## Canis lupus PSMC4, 26S proteasome AAA-ATPase subunit RPT3

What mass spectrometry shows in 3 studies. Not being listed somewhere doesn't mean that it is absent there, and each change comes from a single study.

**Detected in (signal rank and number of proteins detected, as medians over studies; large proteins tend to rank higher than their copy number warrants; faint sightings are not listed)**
endothelial colony-forming cells [rank 1400 of 7200 (1 study)]
mammary tumor [rank 940 of 2000 (1 study)]

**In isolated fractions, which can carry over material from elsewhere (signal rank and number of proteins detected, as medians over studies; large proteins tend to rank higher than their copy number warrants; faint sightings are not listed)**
dog uterine stromal cells, extracellular vesicles [rank 380 of 2200 (1 study)]